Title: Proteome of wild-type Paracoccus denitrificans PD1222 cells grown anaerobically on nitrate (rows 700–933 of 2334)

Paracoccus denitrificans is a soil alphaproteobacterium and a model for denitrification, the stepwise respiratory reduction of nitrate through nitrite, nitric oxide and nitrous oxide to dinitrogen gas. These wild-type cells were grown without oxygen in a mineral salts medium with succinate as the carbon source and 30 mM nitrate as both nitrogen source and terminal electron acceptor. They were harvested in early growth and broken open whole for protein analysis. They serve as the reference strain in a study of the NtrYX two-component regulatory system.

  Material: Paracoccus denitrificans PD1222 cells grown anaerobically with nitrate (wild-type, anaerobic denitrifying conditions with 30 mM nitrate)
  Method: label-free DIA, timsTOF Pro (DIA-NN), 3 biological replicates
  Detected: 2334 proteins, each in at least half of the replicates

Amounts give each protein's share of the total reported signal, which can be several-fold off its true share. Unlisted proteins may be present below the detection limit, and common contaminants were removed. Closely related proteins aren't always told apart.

rank	gene	protein	share (ppm)	seen in
700	Pden_2271	Arsenate reductase	170	3/3
701	Pden_4943	Extracellular solute-binding protein, family 1	170	3/3
702	Pden_0088	Flagellin modification protein FlmD	170	3/3
703	topA	DNA topoisomerase 1	170	3/3
704	secE	Protein translocase subunit SecE	170	3/3
705	Pden_1215	Activator of Hsp90 ATPase 1 family protein	170	3/3
706	Pden_3010	Periplasmic binding protein	170	3/3
707	metN	Methionine import ATP-binding protein MetN	170	3/3
708	Pden_0951	Vitamin B12-dependent ribonucleotide reductase	170	3/3
709	Pden_2692	Mammalian cell entry related domain protein	170	3/3
710	proS	Proline--tRNA ligase	170	3/3
711	Pden_4864	Amino acid ABC transporter substrate-binding protein, PAAT family	170	3/3
712	Pden_0522	ErfK/YbiS/YcfS/YnhG family protein	170	3/3
713	Pden_3047	Transcriptional regulator, MarR family	170	3/3
714	Pden_2203	DUF465 domain-containing protein	170	3/3
715	nuoB	NADH-quinone oxidoreductase subunit B	170	3/3
716	Pden_4304	Iron-sulfur cluster assembly accessory protein	170	3/3
717	ilvE	Branched-chain-amino-acid aminotransferase	170	3/3
718	Pden_4237	Nitrite transporter	170	3/3
719	Pden_0553	Uncharacterized protein	170	3/3
720	Pden_2752	Transcriptional regulator, GntR family	170	3/3
721	Pden_2369	UPF0434 protein Pden_2369	170	3/3
722	Pden_2348	Glycine cleavage system T protein	170	3/3
723	pdxJ	Pyridoxine 5'-phosphate synthase	170	3/3
724	purF	Amidophosphoribosyltransferase	170	3/3
725	gph	Phosphoglycolate phosphatase	170	3/3
726	thiC	Phosphomethylpyrimidine synthase	170	3/3
727	Pden_4469	Replicative DNA helicase	160	3/3
728	Pden_3140	Cold-shock DNA-binding protein family	160	3/3
729	Pden_4218	Periplasmic copper-binding protein	160	3/3
730	hemH	Ferrochelatase	160	3/3
731	Pden_3957	Amino acid/amide ABC transporter substrate-binding protein, HAAT family	160	3/3
732	Pden_1923	ATP phosphoribosyltransferase	160	3/3
733	Pden_0610	Amidohydrolase	160	3/3
734	tatA	Sec-independent protein translocase protein TatA	160	3/3
735	Pden_0326	Luciferase family protein	160	3/3
736	Pden_0006	Cobyrinic acid a,c-diamide synthase	160	3/3
737	Pden_2237	Carboxymuconolactone decarboxylase	160	3/3
738	ilvA	L-threonine dehydratase	160	3/3
739	Pden_0810	Extracellular solute-binding protein, family 5	160	3/3
740	Pden_4771	Monosaccharide ABC transporter substrate-binding protein, CUT2 family	160	3/3
741	Pden_4039	ABC-type nitrate/sulfonate/bicarbonate transport systems, periplasmic components TauA	160	3/3
742	accA	Acetyl-coenzyme A carboxylase carboxyl transferase subunit alpha	160	3/3
743	Pden_3005	Copper-binding protein	160	3/3
744	Pden_4724	GreA/GreB family elongation factor	160	3/3
745	Pden_0052	Amino acid/amide ABC transporter substrate-binding protein, HAAT family	160	3/3
746	Pden_3335	SH3, type 3 domain protein	160	3/3
747	fhs1	Formate--tetrahydrofolate ligase	160	3/3
748	Pden_2377	Short-chain dehydrogenase/reductase SDR	160	3/3
749	cobT	Nicotinate-nucleotide--dimethylbenzimidazole phosphoribosyltransferase	160	3/3
750	Pden_3129	SMF family protein	160	3/3
751	Pden_4203	Periplasmic binding protein	160	3/3
752	Pden_1246	DUF1190 domain-containing protein	160	3/3
753	Pden_2989	Anaerobic ribonucleoside-triphosphate reductase	160	3/3
754	aroB	3-dehydroquinate synthase	160	3/3
755	xseB	Exodeoxyribonuclease 7 small subunit	160	3/3
756	Pden_3660	HAD-superfamily subfamily IIA hydrolase like protein	160	3/3
757	Pden_4100	Lipoprotein	160	3/3
758	Pden_0627	Uncharacterized protein	160	3/3
759	Pden_0397	Histone deacetylase superfamily	160	3/3
760	Pden_2678	Translocation and assembly module TamB C-terminal domain-containing protein	160	3/3
761	Pden_4026	Tetracyclin repressor-like C-terminal domain-containing protein	160	3/3
762	Pden_2364	Alpha-2-macroglobulin domain protein	150	3/3
763	Pden_3915	5-hydroxyisourate hydrolase	150	3/3
764	Pden_2534	Precorrin-8X methylmutase	150	3/3
765	purK	N5-carboxyaminoimidazole ribonucleotide synthase	150	3/3
766	Pden_2372	Exodeoxyribonuclease III	150	3/3
767	Pden_2884	DHOdehase	150	3/3
768	Pden_3688	Propionyl-CoA carboxylase carboxyltransferase subunit	150	3/3
769	Pden_0914	Transcriptional regulator, MarR family	150	3/3
770	Pden_2268	RpsU-divergently transcribed protein	150	3/3
771	trpE	Anthranilate synthase component 1	150	3/3
772	Pden_2510	Lytic murein transglycosylase	150	3/3
773	Pden_0956	AB hydrolase-1 domain-containing protein	150	3/3
774	Pden_4070	DNA recombination protein RmuC homolog	150	3/3
775	ileS	Isoleucine--tRNA ligase	150	3/3
776	Pden_2185	Glycoside hydrolase, family 25	150	3/3
777	Pden_4015	Linocin_M18 bacteriocin protein	150	3/3
778	Pden_4505	DUF3553 domain-containing protein	150	3/3
779	Pden_2705	Carbonic anhydrase	150	3/3
780	Pden_2240	Lipoprotein	150	3/3
781	accD	Acetyl-coenzyme A carboxylase carboxyl transferase subunit beta	150	3/3
782	Pden_1394	DUF883 domain-containing protein	150	3/3
783	Pden_2560	Enoyl-CoA hydratase/isomerase	150	3/3
784	Pden_3809	Delta-aminolevulinic acid dehydratase	150	3/3
785	Pden_3930	Amino acid/amide ABC transporter ATP-binding protein 2, HAAT family	150	3/3
786	Pden_3618	Glutathione S-transferase, C-terminal domain	150	3/3
787	Pden_3856	Substrate-binding region of ABC-type glycine betaine transport system	150	3/3
788	Pden_2276	Pyruvate kinase	150	3/3
789	Pden_3553	NAD-dependent epimerase/dehydratase	150	3/3
790	Pden_1325	Oligopeptide/dipeptide ABC transporter, ATPase subunit	150	3/3
791	hemE	Uroporphyrinogen decarboxylase	150	3/3
792	Pden_0938	Aminotransferase	150	3/3
793	era	GTPase Era	140	3/3
794	metAA	Homoserine O-acetyltransferase	140	3/3
795	Pden_1669	Binding-protein-dependent transport systems inner membrane component	140	3/3
796	Pden_4146	Transcriptional regulator, ArsR family	140	3/3
797	Pden_4238	Putative transcriptional regulator, Crp/Fnr family	140	3/3
798	Pden_4443	Electron transport protein SCO1/SenC	140	3/3
799	Pden_2596	Mutator MutT protein	140	3/3
800	gloB	Hydroxyacylglutathione hydrolase	140	3/3
801	Pden_1797	Sulfate ABC transporter, ATPase subunit	140	3/3
802	Pden_1821	DUF4115 domain-containing protein	140	3/3
803	metG	Methionine--tRNA ligase	140	3/3
804	murD	UDP-N-acetylmuramoylalanine--D-glutamate ligase	140	3/3
805	rpoH	RNA polymerase sigma factor RpoH	140	3/3
806	Pden_0434	Acyl-CoA dehydrogenase domain protein	140	3/3
807	Pden_4216	Nitrous oxide maturation protein NosY	140	3/3
808	Pden_3888	Transcriptional regulator, Fis family	140	3/3
809	Pden_2191	Cobaltochelatase CobT subunit	140	3/3
810	pyrG	CTP synthase	140	3/3
811	Pden_1924	ATP phosphoribosyltransferase regulatory subunit	140	3/3
812	Pden_3216	Tartronate semialdehyde reductase	140	3/3
813	Pden_0812	O-phosphoserine phosphohydrolase	140	3/3
814	cysC	Multifunctional fusion protein	140	3/3
815	Pden_0736	Glyoxalase/bleomycin resistance protein/dioxygenase	140	3/3
816	Pden_3937	Transferase hexapeptide protein	140	3/3
817	Pden_2105	Transcriptional regulator, GntR family	140	3/3
818	Pden_3812	ATP-dependent Clp protease, ATP-binding subunit clpA	140	3/3
819	upp	Uracil phosphoribosyltransferase	140	3/3
820	Pden_2338	4-aminobutyrate aminotransferase apoenzyme	130	3/3
821	Pden_4101	GCN5-related N-acetyltransferase	130	3/3
822	Pden_2324	FAD-dependent pyridine nucleotide-disulfide oxidoreductase	130	3/3
823	Pden_2090	AIPR protein	130	3/3
824	Pden_2306	Cytochrome b	130	3/3
825	fghA	S-formylglutathione hydrolase	130	3/3
826	Pden_5027	CDP-glycerol:poly(Glycerophosphate) glycerophosphotransferase	130	3/3
827	ligA	DNA ligase	130	3/3
828	Pden_0489	Uncharacterized protein	130	3/3
829	Pden_1906	Uncharacterized arylsulfate sulfotransferase-like protein	130	3/3
830	dxs	1-deoxy-D-xylulose-5-phosphate synthase	130	3/3
831	Pden_3623	C-lysozyme inhibitor	130	3/3
832	Pden_4226	3-octaprenyl-4hydroxybenzoate decarboxylase	130	3/3
833	Pden_3965	UPF0145 protein Pden_3965	130	3/3
834	Pden_3942	Ubiquinone biosynthesis hydroxylase, UbiH/UbiF/VisC/COQ6 family	130	3/3
835	Pden_4321	Cytochrome c oxidase subunit 2	130	3/3
836	Pden_2609	3'-5' exonuclease	130	3/3
837	nirE	Uroporphyrinogen-III C-methyltransferase	130	3/3
838	Pden_3943	Pyrimidine 5'-nucleotidase	130	3/3
839	Pden_1677	Xylose isomerase domain protein TIM barrel	130	3/3
840	bioB2	Biotin synthase 2	130	3/3
841	Pden_0565	DUF1737 domain-containing protein	130	3/3
842	Pden_2034	Toluene tolerance family protein	130	3/3
843	Pden_0581	Iron-sulfur cluster carrier protein	130	3/3
844	Pden_2540	Precorrin-4 C11-methyltransferase	130	3/3
845	Pden_2141	Molybdopterin molybdenumtransferase	130	3/3
846	Pden_0730	ABC transporter related protein	130	2/3
847	murF	UDP-N-acetylmuramoyl-tripeptide--D-alanyl-D-alanine ligase	130	3/3
848	Pden_0059	Glutathione S-transferase, N-terminal domain	130	3/3
849	Pden_1796	GCN5-related N-acetyltransferase	130	3/3
850	Pden_2866	Transcriptional regulator, MerR family	130	3/3
851	Pden_2611	Transcriptional regulator, XRE family	130	3/3
852	Pden_1380	DUF853 domain-containing protein	120	3/3
853	Pden_2431	LAO/AO transport system ATPase	120	3/3
854	Pden_1025	Amino acid ABC transporter substrate-binding protein, PAAT family	120	3/3
855	Pden_0878	MOSC domain containing protein	120	3/3
856	Pden_1734	Iron uptake system protein EfeO	120	3/3
857	Pden_2601	Transcriptional regulator, MarR family	120	3/3
858	Pden_2088	Endonuclease	120	3/3
859	Pden_0729	Aminotransferase, class V	120	3/3
860	Pden_2233	NADH dehydrogenase subunit L	120	3/3
861	Pden_0653	Transcriptional regulator, AsnC family	120	3/3
862	cysS	Cysteine--tRNA ligase	120	3/3
863	Pden_2679	Surface antigen (D15)	120	3/3
864	Pden_0114	SH3, type 3 domain protein	120	3/3
865	Pden_2669	Outer membrane lipoprotein carrier protein LolA	120	3/3
866	Pden_2608	KpsF/GutQ family protein	120	3/3
867	Pden_4549	Iron-containing alcohol dehydrogenase	120	3/3
868	Pden_0724	Transcriptional regulator, LysR family	120	3/3
869	Pden_1654	Lysine--tRNA ligase	120	3/3
870	Pden_1547	Transcriptional regulator, XRE family	120	3/3
871	Pden_3774	Arc domain protein DNA binding domain protein	120	3/3
872	engB	Probable GTP-binding protein EngB	120	3/3
873	Pden_2864	Thioesterase superfamily protein	120	3/3
874	Pden_3656	GumN family protein	120	3/3
875	Pden_0087	Acylneuraminate cytidylyltransferase	120	3/3
876	aroE	Shikimate dehydrogenase (NADP(+))	120	3/3
877	Pden_1846	Cbb3-type cytochrome oxidase component	120	3/3
878	Pden_4324	OmpA/MotB domain protein	120	3/3
879	Pden_2230	Biotin--protein ligase	120	3/3
880	gcvH	Glycine cleavage system H protein	120	3/3
881	Pden_3215	4-carboxymuconolactone decarboxylase	120	3/3
882	Pden_0043	HAD-superfamily hydrolase, subfamily IA, variant 3	120	3/3
883	Pden_1944	Peptidyl-dipeptidase Dcp, Metallo peptidase, MEROPS family M03A	120	3/3
884	ispG	4-hydroxy-3-methylbut-2-en-1-yl diphosphate synthase (flavodoxin)	120	3/3
885	Pden_5002	Rhodanese domain protein	120	3/3
886	Pden_0937	FAD assembly factor SdhE	120	3/3
887	Pden_0074	Adenylate cyclase	120	3/3
888	Pden_0035	Aminopyrimidine aminohydrolase	120	3/3
889	Pden_0436	UPF0301 protein Pden_0436	120	3/3
890	Pden_2160	Monosaccharide ABC transporter substrate-binding protein, CUT2 family	120	3/3
891	Pden_1980	Molybdopterin binding domain	120	3/3
892	Pden_2511	Type II secretory pathway, component PulF	120	3/3
893	panB	3-methyl-2-oxobutanoate hydroxymethyltransferase	120	3/3
894	Pden_0930	Uncharacterized protein	120	3/3
895	Pden_1010	Sulfoacetaldehyde acetyltransferase	120	3/3
896	Pden_2333	DUF4202 domain-containing protein	120	3/3
897	Pden_0859	Cold-shock DNA-binding protein family	120	3/3
898	Pden_0733	Tellurite resistance TerB family protein	120	3/3
899	rsmH	Ribosomal RNA small subunit methyltransferase H	110	3/3
900	Pden_3879	GCN5-related N-acetyltransferase	110	3/3
901	hemN	Oxygen-independent coproporphyrinogen III oxidase	110	3/3
902	Pden_2930	Uncharacterized protein	110	3/3
903	Pden_3664	L-threonine aldolase	110	3/3
904	secF	Protein-export membrane protein SecF	110	3/3
905	Pden_1303	Ppx/GppA phosphatase	110	3/3
906	Pden_4927	Amino acid ABC transporter substrate-binding protein, PAAT family	110	3/3
907	Pden_2720	Fmu (Sun) domain protein	110	3/3
908	aroA	3-phosphoshikimate 1-carboxyvinyltransferase	110	3/3
909	Pden_4701	Transcriptional regulator, ArsR family	110	3/3
910	Pden_1894	SmpA_OmlA domain-containing protein	110	3/3
911	Pden_3669	NADPH-glutathione reductase	110	3/3
912	Pden_0929	Exodeoxyribonuclease III	110	3/3
913	argH	Argininosuccinate lyase	110	3/3
914	Pden_4341	Sulfate ABC transporter, ATPase subunit	110	3/3
915	Pden_1753	Lipoprotein	110	3/3
916	Pden_4127	Two component, sigma54 specific, transcriptional regulator, Fis family	110	3/3
917	Pden_2195	Hydroxypyruvate reductase	110	3/3
918	ispDF	Bifunctional enzyme IspD/IspF	110	3/3
919	Pden_4727	Glucose sorbosone dehydrogenase	110	3/3
920	Pden_2299	3-deoxy-manno-octulosonate cytidylyltransferase	110	3/3
921	Pden_2426	Pyrrolo-quinoline quinone	110	3/3
922	aroC	Chorismate synthase	110	3/3
923	Pden_1865	2-deoxycytidine 5-triphosphate deaminase	110	3/3
924	Pden_2243	NADH-quinone oxidoreductase subunit F	110	3/3
925	Pden_1408	Prephenate dehydrogenase	110	3/3
926	Pden_0975	Putative phage repressor	110	3/3
927	Pden_3944	Transcriptional regulator, GntR family	110	3/3
928	Pden_0130	Transcriptional regulator, XRE family	110	3/3
929	mscL	Large-conductance mechanosensitive channel	110	3/3
930	Pden_1847	Cytochrome c oxidase, cbb3-type, subunit II	110	3/3
931	Pden_2017	ABC transporter related protein	110	3/3
932	hisC	Histidinol-phosphate aminotransferase	110	3/3
933	hisH	Imidazole glycerol phosphate synthase subunit HisH	110	3/3